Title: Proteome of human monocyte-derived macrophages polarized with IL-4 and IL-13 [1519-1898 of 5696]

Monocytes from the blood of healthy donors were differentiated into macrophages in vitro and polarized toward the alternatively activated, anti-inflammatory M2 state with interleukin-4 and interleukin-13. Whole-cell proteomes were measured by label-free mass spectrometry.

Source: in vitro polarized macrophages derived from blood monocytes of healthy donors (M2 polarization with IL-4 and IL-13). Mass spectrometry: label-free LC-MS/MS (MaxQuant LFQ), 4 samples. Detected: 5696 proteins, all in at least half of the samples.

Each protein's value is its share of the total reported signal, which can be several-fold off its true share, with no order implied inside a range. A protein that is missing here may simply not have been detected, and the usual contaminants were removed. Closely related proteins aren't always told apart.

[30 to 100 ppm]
- AAK1
- ABCD1
- ABCD3
- ACAP2
- ACIN1
- ACOT7
- ACOX1
- ACOX3
- ACTR10
- ADI1
- ADPRS
- ADSS2
- AFG3L2
- AGL
- ALAD
- ALCAM
- ALDH1A2
- ALDH3B1
- ALDH4A1
- ALDOC
- AMPD2
- ANO6
- APOBEC3A/APOBEC3B
- APPL2
- ARF5
- ARFIP1
- ARL8A
- ASAP1
- ASRGL1
- ATAD3A
- ATP1B1
- ATXN2L
- BAX
- BCAT1
- BCKDK
- BCLAF1
- BRCC3
- BROX
- BSG
- BST1
- BTF3
- BTF3L4
- BUB3
- C1QC
- CAMK1
- CARM1
- CARS2
- CASP3
- CBR3
- CCDC6
- CD36
- CD40
- CD53
- CDS2
- CEP170
- CHID1
- CHP1
- CIAO1
- CIAPIN1
- CLASP2
- CLEC4A
- CLN5
- CLPB
- CLPTM1
- CNOT1
- COMMD5
- COPS3
- COX7A2
- CPSF6
- CRABP2
- CRKL
- CRYBG1
- CSNK2B
- CTBP1
- CTBS
- CTTN
- CUL2
- CUL5
- CYB5B
- CYP20A1
- CYRIA
- CZIB
- DAPK1
- DAZAP1
- DCTN3
- DCTN4
- DDAH2
- DDI2
- DDX39A
- DMXL1
- DNAJB1
- DNAJC5
- DNAJC7
- DNAJC8
- DOCK7
- DOK2
- DOK3
- DOP1B
- DPM1
- DTYMK
- DUSP23
- DYNC1LI2
- DYSF
- EBP
- EDC4
- EIF1AY
- EIF3K
- EIF4A2
- EIF4E
- EML2
- ENOPH1
- EPS15L1
- ESYT2
- EXOC3
- EXOC4
- EXOC8
- FAF2
- FARSB
- FAU
- FCER1G
- FCGRT
- FDX1
- FKBP8
- FLOT2
- FMC1/LUC7L2
- FNTA
- FXR1
- G3BP2
- GALNT2
- GAPVD1
- GAS7
- GBF1
- GGA1
- GGCT
- GIMAP4
- GIMAP5
- GMFB
- GMPR2
- GNAQ
- GNG10
- GOLGA3
- GPS1
- GRAMD4
- GRIPAP1
- GRK2
- GRPEL1
- GTF2I
- HCFC1
- HDAC1
- HDHD5
- HK2
- HLA-DQB1
- HMOX2
- HVCN1
- IDH3B
- IKBKB
- IL18
- ILVBL
- IMPA1
- IPO9
- IRAG2
- IRGQ
- ISG15
- ITGAV
- ITPA
- KGD4
- KIAA0930
- KIF13B
- KPNA1
- LACC1
- LAIR1
- LAMTOR2
- LAMTOR4
- LARP1
- LETM1
- LILRB2
- LILRB4
- LNPEP
- LPP
- LRRC25
- LYZ
- MAGOHB
- MAGT1
- MAP2K2
- MAP2K4
- MAP7D1
- MAPK3
- MCCC2
- MCTS1/MCTS2
- METAP1
- MMP14
- MMS19
- MT2A
- MTA2
- MTREX
- MYH14
- NADK
- NAP1L4
- NCK1
- NCLN
- NCSTN
- NDUFA10
- NDUFA13
- NDUFA6
- NDUFA8
- NDUFB9
- NDUFS3
- NEK7
- NEK9
- NHERF1
- NMT1
- NQO1
- NRAS
- NRDC
- NSDHL
- NUDT5
- NUMB
- OAS1
- OAT
- OCIAD1
- OGFR
- OGT
- OSBP
- OSBPL11
- OSBPL8
- PABPN1/BCL2L2
- PALLD
- PAPSS2
- PARP1
- PARP12
- PCYT1A
- PDAP1
- PDCD5
- PDS5A
- PFAS
- PFDN6
- PFKM
- PGP
- PIK3AP1
- PIP4K2A
- PLA2G15
- PLA2G4A
- PLAA
- PLAUR
- PLCL2
- PLEKHF2
- PLP2
- PLPBP
- PLXNA1
- PLXND1
- PMM2
- PNPLA6
- PNPT1
- PPCS
- PPFIBP2
- PPM1F
- PPP1CB
- PPP1R12A
- PPP1R9B
- PPP3CA
- PPP6C
- PRPF40A
- PRPF6
- PRPSAP2
- PRRC1
- PRRC2C
- PSMB9
- PSMD10
- PSME3
- PSPC1
- PTBP3
- PTGES2
- PTMS
- RAB3GAP1
- RAB42
- RAB5A
- RAB9A
- RABEP1
- RABGGTA
- RANGAP1
- RASSF2
- RBM25
- RBM39
- RBM47
- RBM8A
- RER1
- RIGI
- RNASE6
- RPA1
- RPA2
- RPL36AL
- RUVBL1
- RUVBL2
- SAE1
- SAMSN1
- SAR1B
- SARNP
- SCAMP3
- SDF2L1
- SDSL
- SEC11A
- SEC16A
- SEC24B
- SEC62
- SEC63
- SEL1L
- SEPTIN6
- SF3A2
- SGTB
- SH3KBP1
- SKIC8
- SLC15A3
- SLC27A1
- SMARCA5
- SMC3
- SNAP29
- SNRNP40
- SNRPA
- SNRPA1
- SNRPC
- SNRPD1
- SNRPE
- SNX12
- SNX18
- SNX9
- SPART
- SPG21
- SPNS1
- SPPL2A
- SPR
- SPTLC1
- SQSTM1
- SRP54
- SRRM2
- SRSF2
- SRSF9
- SSRP1
- STAT6
- SUPT16H
- TARDBP
- TBL1XR1
- TBL2
- TGFBI
- THEMIS2
- THNSL1
- TKFC
- TLR8
- TMEM109
- TMEM205
- TNFAIP8L2
- TNPO3
- TOP1
- TOP2B
- TTLL12
- TTYH3
- TWF1
- TXLNA
- TXNRD2
- U2SURP
- UBE2M
- UBE2Z
- UBQLN1
- UBXN1
- UFM1
- UQCRH
- USP7
- VAMP3
- VAPB
- VPS16
- VPS39
- VPS41
- VPS52
- VTA1
- WBP2
- WDR11
- WDR82
- WIPF1
- YKT6
- ZFYVE16
- ZZEF1